## TRPV2 Transient receptor potential cation channel subfamily V member 2, Macaca fascicularis [A0A2K5USU7]

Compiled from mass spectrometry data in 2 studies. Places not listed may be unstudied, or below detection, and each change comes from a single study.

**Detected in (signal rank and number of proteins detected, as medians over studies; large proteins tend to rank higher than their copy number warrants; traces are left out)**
cerebral cortex  rank 2400 of 5300 (1 study)
spinal cord  rank 3200 of 5200 (1 study)

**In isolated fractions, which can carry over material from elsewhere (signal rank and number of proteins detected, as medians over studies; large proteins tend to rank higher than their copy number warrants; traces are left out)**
cerebral cortex, synaptosomes  rank 1600 of 7900 (1 study)